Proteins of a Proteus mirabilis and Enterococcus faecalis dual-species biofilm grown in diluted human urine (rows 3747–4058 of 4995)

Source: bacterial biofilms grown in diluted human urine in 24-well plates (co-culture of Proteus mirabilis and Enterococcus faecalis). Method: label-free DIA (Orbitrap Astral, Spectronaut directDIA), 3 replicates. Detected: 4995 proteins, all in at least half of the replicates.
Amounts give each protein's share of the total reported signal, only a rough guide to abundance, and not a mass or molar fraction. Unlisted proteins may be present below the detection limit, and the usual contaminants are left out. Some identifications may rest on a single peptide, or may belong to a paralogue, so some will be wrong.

3747. WP_004246580.1 putative 2-aminoethylphosphonate ABC transporter substrate-binding protein [14 ppm]
3748. WP_012367852.1 [14 ppm]
3749. WP_004252240.1 nicotinate-nucleotide adenylyltransferase [14 ppm]
3750. WP_001296288.1 polyphosphate kinase 1 [14 ppm]
3751. WP_002356034.1 DUF308 domain-containing protein [14 ppm]
3752. WP_012368418.1 glycosyltransferase [14 ppm]
3753. WP_002398763.1 hypothetical protein [14 ppm]
3754. WP_004246505.1 DNA replication/repair protein RecF [14 ppm]
3755. WP_001033695.1 lipoprotein-releasing ABC transporter ATP-binding protein LolD [14 ppm]
3756. WP_001222509.1 16S rRNA (uracil(1498)-N(3))-methyltransferase [14 ppm]
3757. WP_004249011.1 Hcp family type VI secretion system effector [14 ppm]
3758. WP_004251618.1 helix-turn-helix domain-containing protein [14 ppm]
3759. WP_004243520.1 flagellar motor switch protein FliM [14 ppm]
3760. WP_000854450.1 PTS fructose transporter subunit IIBC [14 ppm]
3761. WP_002356722.1 PadR family transcriptional regulator [13 ppm]
3762. WP_000280473.1 bifunctional GTP diphosphokinase/guanosine-3',5'-bis pyrophosphate 3'-pyrophosphohydrolase [13 ppm]
3763. WP_001230247.1 pentaheme c-type cytochrome TorC [13 ppm]
3764. WP_001213845.1 glycine C-acetyltransferase [13 ppm]
3765. WP_002382271.1 PocR ligand-binding domain-containing protein [13 ppm]
3766. WP_004252252.1 glycine betaine/L-proline ABC transporter permease ProW [13 ppm]
3767. WP_001298323.1 DUF1090 family protein YqjC [13 ppm]
3768. WP_001282781.1 [13 ppm]
3769. WP_002363169.1 hypothetical protein [13 ppm]
3770. WP_002362674.1 PTS transporter subunit EIIC [13 ppm]
3771. WP_002356898.1 DUF2304 domain-containing protein [13 ppm]
3772. WP_001199372.1 altronate dehydratase [13 ppm]
3773. tilS tRNA(Ile)-lysidine synthase [13 ppm]
3774. WP_000204658.1 prolipoprotein diacylglyceryl transferase [13 ppm]
3775. WP_000611804.1 glutamate--cysteine ligase [13 ppm]
3776. WP_012368307.1 SecY-interacting protein [13 ppm]
3777. WP_000543585.1 4-hydroxy-tetrahydrodipicolinate reductase [13 ppm]
3778. WP_004248618.1 tagatose bisphosphate family class II aldolase [13 ppm]
3779. WP_000246575.1 class 1b ribonucleoside-diphosphate reductase subunit alpha [13 ppm]
3780. nuoH NADH-quinone oxidoreductase subunit H [13 ppm]
3781. WP_004250001.1 hypothetical protein [13 ppm]
3782. WP_001299620.1 aerobactin synthase IucA [13 ppm]
3783. WP_004245630.1 ABC transporter substrate-binding protein [13 ppm]
3784. WP_012368821.1 [13 ppm]
3785. WP_012367883.1 SDR family oxidoreductase [13 ppm]
3786. WP_012368033.1 [13 ppm]
3787. WP_080008751.1 [13 ppm]
3788. WP_002357513.1 BMC domain-containing protein [13 ppm]
3789. WP_000934041.1 ATP-dependent Clp protease ATP-binding subunit ClpA [13 ppm]
3790. WP_002413688.1 hypothetical protein [13 ppm]
3791. WP_004243961.1 L-lactate permease [13 ppm]
3792. WP_000762229.1 D-lactate dehydrogenase [13 ppm]
3793. WP_000103580.1 dipeptide ABC transporter ATP-binding subunit DppF [13 ppm]
3794. WP_012368420.1 hydrogenase 4 subunit D [13 ppm]
3795. add Adenosine deaminase [13 ppm]
3796. WP_001298614.1 glutamate/aspartate ABC transporter substrate-binding protein GltI [13 ppm]
3797. WP_000940121.1 30S ribosomal protein S5 [13 ppm]
3798. WP_004249044.1 class I SAM-dependent methyltransferase [13 ppm]
3799. WP_000110754.1 bifunctional aspartate kinase/homoserine dehydrogenase II [13 ppm]
3800. WP_004244501.1 molybdopterin-synthase adenylyltransferase MoeB [13 ppm]
3801. WP_000920791.1 electron transport complex subunit RsxG [13 ppm]
3802. WP_004244957.1 ParB N-terminal domain-containing protein [13 ppm]
3803. WP_000642412.1 alcohol dehydrogenase AdhP [13 ppm]
3804. WP_004250316.1 [13 ppm]
3805. WP_000111043.1 pyruvate formate lyase 1-activating protein [13 ppm]
3806. WP_004243293.1 DMT family transporter [13 ppm]
3807. ispF 2-C-methyl-D-erythritol 2,4-cyclodiphosphate synthase from Enterococcus faecalis [13 ppm]
3808. WP_001285288.1 glutamate 5-kinase [13 ppm]
3809. WP_012368256.1 GNAT family N-acetyltransferase [13 ppm]
3810. WP_001296291.1 ribosome biogenesis GTPase Der [13 ppm]
3811. WP_012368448.1 OB-fold-containig protein [13 ppm]
3812. WP_000589433.1 2',3'-cyclic-nucleotide 2'-phosphodiesterase [13 ppm]
3813. WP_002363772.1 LacI family DNA-binding transcriptional regulator [13 ppm]
3814. WP_001339629.1 tyrosine--tRNA ligase [13 ppm]
3815. WP_002356507.1 XRE family transcriptional regulator [13 ppm]
3816. WP_000380877.1 head decoration protein [13 ppm]
3817. WP_000438582.1 mannonate dehydratase [13 ppm]
3818. WP_012368835.1 calcium/sodium antiporter [13 ppm]
3819. WP_012368239.1 HTH-type transcriptional regulator SgrR [13 ppm]
3820. WP_012368111.1 [13 ppm]
3821. WP_000274617.1 AraC family transcriptional regulator [13 ppm]
3822. WP_041707089.1 DUF523 and DUF1722 domain-containing protein [13 ppm]
3823. WP_001273524.1 aldehyde ferredoxin oxidoreductase [13 ppm]
3824. WP_000173466.1 formate-dependent phosphoribosylglycinamide formyltransferase [13 ppm]
3825. WP_012368613.1 phosphonoacetaldehyde hydrolase [13 ppm]
3826. WP_001003709.1 transaldolase [13 ppm]
3827. WP_012367748.1 anti-virulence regulator CigR family protein [13 ppm]
3828. WP_000213094.1 dimethylsulfoxide reductase iron-sulfur subunit DmsB [13 ppm]
3829. WP_004249959.1 [13 ppm]
3830. WP_012368804.1 His-Xaa-Ser repeat protein HxsA [13 ppm]
3831. WP_004243467.1 DNA polymerase III subunit theta [13 ppm]
3832. WP_000438245.1 phospholipid ABC transporter ATP-binding protein MlaF [13 ppm]
3833. WP_000569711.1 esterase [13 ppm]
3834. WP_012368347.1 [13 ppm]
3835. WP_012367643.1 phage minor tail protein L [13 ppm]
3836. WP_004244334.1 PHP domain-containing protein [13 ppm]
3837. WP_001270554.1 DUF1176 domain-containing protein [13 ppm]
3838. thiG Thiazole synthase [13 ppm]
3839. WP_002356044.1 ClbS/DfsB family four-helix bundle protein [13 ppm]
3840. WP_002364074.1 PTS sugar transporter subunit IIB [12 ppm]
3841. WP_000096851.1 molybdate ABC transporter ATP-binding protein ModF [12 ppm]
3842. WP_012368670.1 [12 ppm]
3843. WP_000076277.1 ribonuclease R [12 ppm]
3844. WP_014524962.1 [12 ppm]
3845. WP_001295307.1 Tol-Pal system beta propeller repeat protein TolB [12 ppm]
3846. WP_000187799.1 anaerobic ribonucleoside-triphosphate reductase [12 ppm]
3847. WP_012368643.1 [12 ppm]
3848. WP_004247816.1 LysR family transcriptional regulator [12 ppm]
3849. WP_004251487.1 DUF3440 domain-containing protein [12 ppm]
3850. WP_000494186.1 50S ribosomal protein L25 [12 ppm]
3851. WP_002356753.1 DNA-directed RNA polymerase subunit alpha C-terminal domain-containing protein [12 ppm]
3852. WP_004242614.1 ATP-binding cassette domain-containing protein [12 ppm]
3853. dtd D-aminoacyl-tRNA deacylase [12 ppm]
3854. WP_004247218.1 2-dehydropantoate 2-reductase [12 ppm]
3855. WP_002414065.1 [12 ppm]
3856. WP_002361424.1 alpha/beta hydrolase [12 ppm]
3857. WP_002413523.1 [12 ppm]
3858. WP_012601473.1 oligopeptide ABC transporter substrate-binding protein OppA [12 ppm]
3859. WP_012368077.1 ATP-binding protein [12 ppm]
3860. WP_012368913.1 hypothetical protein [12 ppm]
3861. WP_004249183.1 acetaldehyde dehydrogenase (acetylating) [12 ppm]
3862. WP_012367586.1 [12 ppm]
3863. WP_000148959.1 NADP(+)-dependent aldehyde reductase [12 ppm]
3864. WP_004242789.1 iron export ABC transporter permease subunit FetB [12 ppm]
3865. WP_232504887.1 [12 ppm]
3866. WP_012368668.1 [12 ppm]
3867. WP_014525009.1 [12 ppm]
3868. WP_001298237.1 D-hexose-6-phosphate mutarotase [12 ppm]
3869. WP_002355326.1 glucosamine-6-phosphate deaminase [12 ppm]
3870. WP_000019588.1 carboxy-S-adenosyl-L-methionine synthase CmoA [12 ppm]
3871. WP_000627804.1 autonomous glycyl radical cofactor GrcA [12 ppm]
3872. cya Adenylate cyclase [12 ppm]
3873. WP_012367841.1 acetolactate decarboxylase [12 ppm]
3874. WP_001253708.1 two-component system sensor histidine kinase EnvZ [12 ppm]
3875. WP_004244325.1 fimbria/pilus periplasmic chaperone [12 ppm]
3876. WP_001291788.1 glycine--tRNA ligase subunit beta [12 ppm]
3877. WP_001204945.1 cellulose biosynthesis c-di-GMP-binding protein BcsE [12 ppm]
3878. WP_004242803.1 YnbE family lipoprotein [12 ppm]
3879. WP_012368487.1 fimbria/pilus outer membrane usher protein [12 ppm]
3880. WP_002407487.1 [12 ppm]
3881. WP_000175940.1 peptide chain release factor 3 [12 ppm]
3882. WP_004244465.1 dethiobiotin synthase [12 ppm]
3883. WP_004246474.1 pantetheine-phosphate adenylyltransferase [12 ppm]
3884. WP_000254365.1 succinate dehydrogenase membrane anchor subunit [12 ppm]
3885. WP_002413827.1 [12 ppm]
3886. WP_001228924.1 DsbC family protein [12 ppm]
3887. WP_002413931.1 [12 ppm]
3888. WP_000921605.1 nicotinamide mononucleotide deamidase-related protein YfaY [12 ppm]
3889. WP_001140433.1 50S ribosomal protein L30 [12 ppm]
3890. WP_012368319.1 DNA polymerase II [12 ppm]
3891. WP_004246149.1 DeoR family transcriptional regulator [12 ppm]
3892. WP_000904502.1 SPFH domain-containing protein [12 ppm]
3893. WP_012367574.1 [12 ppm]
3894. WP_000086709.1 phosphate acetyltransferase [12 ppm]
3895. WP_004247268.1 zinc metalloprotease HtpX [12 ppm]
3896. WP_004245070.1 multidrug efflux transporter transcriptional repressor AcrR [12 ppm]
3897. WP_001295188.1 oligoribonuclease [12 ppm]
3898. WP_001296626.1 catalase/peroxidase HPI [12 ppm]
3899. WP_000550679.1 YncE family protein [12 ppm]
3900. WP_000736376.1 alpha2-macroglobulin [12 ppm]
3901. WP_000083049.1 [12 ppm]
3902. WP_004243572.1 protein DsrB [12 ppm]
3903. WP_000806177.1 orotate phosphoribosyltransferase [12 ppm]
3904. WP_000968206.1 CidB/LrgB family autolysis modulator [12 ppm]
3905. WP_000986344.1 L,D-transpeptidase [12 ppm]
3906. WP_000621329.1 [12 ppm]
3907. WP_000886683.1 serine--tRNA ligase [12 ppm]
3908. WP_004247977.1 VOC family protein [12 ppm]
3909. WP_002362972.1 MarR family transcriptional regulator [12 ppm]
3910. WP_026090399.1 cell division protein FtsB [12 ppm]
3911. WP_000018671.1 23S rRNA (guanine(1835)-N(2))-methyltransferase RlmG [12 ppm]
3912. WP_012368084.1 [12 ppm]
3913. PMI2817 UPF0270 protein PMI2817 [12 ppm]
3914. WP_004247927.1 DUF2628 domain-containing protein [12 ppm]
3915. WP_002381011.1 [12 ppm]
3916. WP_000668687.1 tRNA uracil 4-sulfurtransferase ThiI [12 ppm]
3917. WP_000211229.1 FKBP-type peptidyl-prolyl cis-trans isomerase [12 ppm]
3918. WP_002413887.1 [12 ppm]
3919. WP_000085269.1 site-specific integrase [12 ppm]
3920. WP_004244205.1 PTS galactosamine/N-acetylgalactosamine transporter subunit IIA [12 ppm]
3921. WP_001203415.1 hexitol phosphatase HxpA [12 ppm]
3922. WP_000852812.1 met regulon transcriptional regulator MetJ [12 ppm]
3923. WP_000196937.1 PTS glucitol/sorbitol transporter subunit IIB [12 ppm]
3924. WP_004252487.1 [11 ppm]
3925. WP_004247909.1 helix-turn-helix domain-containing protein [11 ppm]
3926. WP_000153091.1 ankyrin repeat domain-containing protein [11 ppm]
3927. WP_000359446.1 peptidase T [11 ppm]
3928. WP_001266320.1 biofilm formation regulator HmsP [11 ppm]
3929. WP_002397896.1 hydroxyethylthiazole kinase [11 ppm]
3930. WP_004250244.1 tRNA pseudouridine(65) synthase TruC [11 ppm]
3931. WP_000249989.1 DNA polymerase I [11 ppm]
3932. WP_002365141.1 HAMP domain-containing sensor histidine kinase [11 ppm]
3933. WP_004245677.1 ATP-binding cassette domain-containing protein [11 ppm]
3934. WP_004246423.1 multidrug efflux MFS transporter EmrD [11 ppm]
3935. WP_004244475.1 molybdopterin synthase sulfur carrier subunit [11 ppm]
3936. WP_000486943.1 aromatic amino acid transaminase [11 ppm]
3937. feoC Probable [Fe-S]-dependent transcriptional repressor [11 ppm]
3938. WP_002363221.1 ABC transporter ATP-binding protein [11 ppm]
3939. WP_012367661.1 [11 ppm]
3940. WP_004246362.1 HTH-type transcriptional activator IlvY [11 ppm]
3941. WP_000017354.1 glycerol-3-phosphate 1-O-acyltransferase PlsB [11 ppm]
3942. WP_002378649.1 UDP-glucose 4-epimerase GalE [11 ppm]
3943. WP_012368069.1 [11 ppm]
3944. WP_012368563.1 [11 ppm]
3945. WP_004247996.1 TetR family transcriptional regulator [11 ppm]
3946. WP_000639996.1 1,4-dihydroxy-2-naphthoyl-CoA synthase [11 ppm]
3947. WP_000419018.1 SNF2-related protein [11 ppm]
3948. WP_002358755.1 TetR family transcriptional regulator [11 ppm]
3949. WP_001304790.1 uridine diphosphate-N-acetylglucosamine-binding protein YvcK [11 ppm]
3950. WP_002355855.1 nucleotide pyrophosphohydrolase [11 ppm]
3951. WP_004249182.1 BMC domain-containing protein [11 ppm]
3952. WP_000462701.1 aspartate transaminase [11 ppm]
3953. WP_001060232.1 AMP nucleosidase [11 ppm]
3954. WP_012367848.1 [11 ppm]
3955. WP_012368017.1 [11 ppm]
3956. WP_012368334.1 [11 ppm]
3957. WP_001260694.1 proline--tRNA ligase [11 ppm]
3958. WP_001295473.1 uracil phosphoribosyltransferase [11 ppm]
3959. WP_004248273.1 response regulator [11 ppm]
3960. WP_000912345.1 cysteine--tRNA ligase [11 ppm]
3961. WP_002413831.1 [11 ppm]
3962. WP_012368063.1 methyl-accepting chemotaxis protein [11 ppm]
3963. WP_004243108.1 putrescine export ABC transporter permease SapC [11 ppm]
3964. WP_001149592.1 xylose isomerase [11 ppm]
3965. WP_012368282.1 [11 ppm]
3966. WP_004248058.1 MetQ/NlpA family lipoprotein [11 ppm]
3967. WP_004246877.1 hydrolase [11 ppm]
3968. WP_000059466.1 30S ribosomal protein S15 [11 ppm]
3969. WP_024182243.1 [11 ppm]
3970. WP_004244479.1 ABC transporter permease [11 ppm]
3971. WP_000145410.1 hydrogenase 2 small subunit [11 ppm]
3972. WP_004248319.1 RNA polymerase sigma factor FliA [11 ppm]
3973. WP_002355078.1 PTS sugar transporter subunit IIB [11 ppm]
3974. WP_004243493.1 flagella biosynthesis regulatory protein FliZ [11 ppm]
3975. WP_004250017.1 hypothetical protein [11 ppm]
3976. WP_001295966.1 NADH-quinone dehydrogenase [11 ppm]
3977. WP_000003806.1 lysine--tRNA ligase [11 ppm]
3978. WP_001238867.1 DNA helicase Rep [11 ppm]
3979. WP_000285366.1 sugar/pyridoxal phosphate phosphatase YigL [11 ppm]
3980. WP_002359392.1 YdcF family protein [11 ppm]
3981. WP_002391513.1 alpha/beta hydrolase [11 ppm]
3982. WP_004246870.1 aminodeoxychorismate synthase component II [11 ppm]
3983. WP_004244184.1 cytochrome b [11 ppm]
3984. WP_000409429.1 murein transglycosylase [11 ppm]
3985. WP_000116098.1 oxygen-independent coproporphyrinogen III oxidase [11 ppm]
3986. ureE Urease accessory protein UreE [11 ppm]
3987. WP_004243455.1 hypothetical protein [11 ppm]
3988. WP_004249653.1 EamA family transporter RarD [11 ppm]
3989. WP_001295292.1 glutathione S-transferase GstB [11 ppm]
3990. WP_004242542.1 ParD-like family protein [11 ppm]
3991. WP_004252906.1 Trk system potassium transporter TrkH [11 ppm]
3992. WP_004246136.1 NCS2 family permease [11 ppm]
3993. pyrK Dihydroorotate dehydrogenase B (NAD(+)), electron transfer subunit from Enterococcus faecalis [11 ppm]
3994. WP_001271717.1 glutamate--ammonia ligase [11 ppm]
3995. WP_002388359.1 [11 ppm]
3996. WP_012368147.1 [11 ppm]
3997. WP_004249712.1 1,4-dihydroxy-2-naphthoate polyprenyltransferase [11 ppm]
3998. WP_000150543.1 PTS mannose transporter subunit IIAB [11 ppm]
3999. WP_000089698.1 tRNA pseudouridine(55) synthase TruB [11 ppm]
4000. WP_000935036.1 hemolysin family protein [11 ppm]
4001. WP_012368130.1 [11 ppm]
4002. WP_000094025.1 tRNA (N6-threonylcarbamoyladenosine(37)-N6)-methyltransferase TrmO [10 ppm]
4003. WP_002378674.1 maltose/glucose-specific PTS transporter subunit IIBC [10 ppm]
4004. WP_000639816.1 quercetin 2,3-dioxygenase [10 ppm]
4005. WP_002386441.1 6-pyruvoyl-tetrahydropterin synthase-related protein [10 ppm]
4006. WP_012367962.1 [10 ppm]
4007. WP_000820369.1 autotransporter adhesin Ag43 [10 ppm]
4008. WP_000014036.1 Re/Si-specific NAD(P)(+) transhydrogenase subunit beta [10 ppm]
4009. WP_000758422.1 long-chain-fatty-acid--CoA ligase FadD [10 ppm]
4010. WP_135050041.1 hypothetical protein [10 ppm]
4011. WP_012367510.1 nucleoside triphosphate pyrophosphohydrolase [10 ppm]
4012. WP_004247119.1 23S rRNA pseudouridine(2457) synthase RluE [10 ppm]
4013. WP_012367953.1 DUF2569 family protein [10 ppm]
4014. WP_001020385.1 selenium-dependent molybdenum cofactor biosynthesis protein YqeB [10 ppm]
4015. WP_002413943.1 [10 ppm]
4016. WP_000899022.1 bifunctional acyl-ACP--phospholipid O-acyltransferase/long-chain-fatty-acid--ACP ligase [10 ppm]
4017. WP_000527955.1 adenylosuccinate synthase [10 ppm]
4018. WP_001155227.1 RNA polymerase-binding protein DksA [10 ppm]
4019. WP_002356140.1 MepB family protein [10 ppm]
4020. WP_000717694.1 nitrogen regulatory protein P-II [10 ppm]
4021. WP_000780912.1 glutaredoxin 2 [10 ppm]
4022. WP_004244368.1 endonuclease/exonuclease/phosphatase family protein [10 ppm]
4023. WP_001064038.1 lipopolysaccharide N-acetylmannosaminouronosyltransferase [10 ppm]
4024. WP_023843605.1 NAD-binding protein [10 ppm]
4025. WP_000776191.1 peptidoglycan DD-transpeptidase MrdA [10 ppm]
4026. WP_001298411.1 acetylornithine deacetylase [10 ppm]
4027. WP_004245338.1 sodium/pantothenate symporter [10 ppm]
4028. WP_001018040.1 PhoH family protein [10 ppm]
4029. WP_004245556.1 esterase YqiA [10 ppm]
4030. WP_002408470.1 cob(I)yrinic acid a,c-diamide adenosyltransferase [10 ppm]
4031. WP_000379257.1 HTH-type transcriptional regulator HdfR [10 ppm]
4032. WP_000138282.1 glutamine-hydrolyzing GMP synthase [10 ppm]
4033. WP_002382342.1 1-propanol dehydrogenase PduQ [10 ppm]
4034. WP_001304977.1 lipopolysaccharide core heptose(I) kinase RfaP [10 ppm]
4035. WP_000013141.1 [10 ppm]
4036. WP_000587750.1 ADP-glyceromanno-heptose 6-epimerase [10 ppm]
4037. WP_000013046.1 aspartate carbamoyltransferase [10 ppm]
4038. WP_012368340.1 NUDIX domain-containing protein [10 ppm]
4039. WP_001295971.1 high frequency lysogenization protein HflD [10 ppm]
4040. WP_001032962.1 exopolygalacturonate lyase [10 ppm]
4041. WP_004246340.1 ECA oligosaccharide polymerase [10 ppm]
4042. WP_004245096.1 muropeptide MFS transporter AmpG [10 ppm]
4043. WP_004246220.1 ABC transporter permease [10 ppm]
4044. WP_004244612.1 type VI secretion system-associated protein VasI [10 ppm]
4045. WP_012368445.1 hypothetical protein [10 ppm]
4046. WP_004249858.1 adenine-specific DNA-methyltransferase [10 ppm]
4047. WP_001269673.1 LPS assembly lipoprotein LptE [10 ppm]
4048. WP_012368094.1 tryptophan--tRNA ligase [10 ppm]
4049. WP_012367701.1 [10 ppm]
4050. WP_000654298.1 site-specific integrase [10 ppm]
4051. WP_000195274.1 DNA topoisomerase IV subunit B [10 ppm]
4052. WP_001148001.1 transcription elongation factor GreA [10 ppm]
4053. WP_012367647.1 helix-turn-helix transcriptional regulator [10 ppm]
4054. WP_001297921.1 LPS O-antigen chain length determinant protein WzzB [10 ppm]
4055. WP_001304738.1 enterotoxin [10 ppm]
4056. WP_004245041.1 YacC family pilotin-like protein [9.9 ppm]
4057. WP_004245842.1 helix-turn-helix domain-containing protein [9.9 ppm]
4058. WP_001304945.1 oligopeptidase A [9.9 ppm]